# MTCL3 (MTCL family member 3), Sus scrofa

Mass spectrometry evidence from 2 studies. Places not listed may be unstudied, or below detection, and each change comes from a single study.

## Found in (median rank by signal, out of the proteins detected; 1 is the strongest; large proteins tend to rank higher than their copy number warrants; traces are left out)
  caudate nucleus [#1100 of 5100 (1 study)]
  cerebral cortex [#1200 of 4600 (1 study)]
  pituitary gland [#3000 of 6400 (1 study)]